== CAVIN3 Caveolae associated protein 3 in Equus caballus ==

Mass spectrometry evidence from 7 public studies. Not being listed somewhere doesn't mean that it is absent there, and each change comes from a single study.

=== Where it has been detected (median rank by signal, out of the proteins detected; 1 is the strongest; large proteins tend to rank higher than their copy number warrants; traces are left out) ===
- superficial digital flexor tendon — rank 76 of 4600 (1 study)
- common digital extensor tendon — rank 81 of 3800 (1 study)
- deep digital flexor tendon — rank 88 of 3900 (1 study)
- articular cartilage — rank 350 of 3000 (1 study)
- dental pulp — rank 420 of 880 (1 study)
- myofibroblasts — rank 990 of 3200 (1 study)
- endometrium — rank 890 of 2000 (1 study)
- left atrium — rank 1300 of 2800 (2 studies, 1200 to 1300)
- right atrium — rank 1400 of 3000 (1 study)
- left ventricle — rank 1500 of 2700 (1 study)